## CHLRE_02g103400v5 Uncharacterized protein, Chlamydomonas reinhardtii

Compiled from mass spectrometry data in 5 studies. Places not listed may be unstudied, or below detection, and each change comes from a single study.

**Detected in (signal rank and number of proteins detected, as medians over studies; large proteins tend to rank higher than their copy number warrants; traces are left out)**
- cultured cells  no. 2900 of 7100 (3 studies, 1800 to 3300)

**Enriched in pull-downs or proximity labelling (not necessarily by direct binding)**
- HA-tagged uL5 pull-down (chloramphenicol) vs untagged control pull-down — anti-HA pull-downs from Chlamydomonas reinhardtii cells — 6.4x (n=3)
- HA-tagged uS3 pull-down (chloramphenicol) vs wild-type untagged control pull-down — anti-HA pull-downs from Chlamydomonas reinhardtii cells — quantified only in uS3 chloramphenicol (n=3)
- uL5c-HA pull-down vs untagged control, both after 15 min at 40 °C — anti-HA pull-downs of plastid ribosomes (uL5c-HA) from Chlamydomonas reinhardtii CC-1690 cells vs anti-HA pull-downs from Chlamydomonas reinhardtii CC-1690 cells without HA-tagged protein — quantified only in L5-HA 15 min heat (n=3)
- uL5c-HA pull-down vs untagged control, both after 180 min at 40 °C — anti-HA pull-downs of plastid ribosomes (uL5c-HA) from Chlamydomonas reinhardtii CC-1690 cells vs anti-HA pull-downs from Chlamydomonas reinhardtii CC-1690 cells without HA-tagged protein — quantified only in L5-HA 180 min heat (n=3)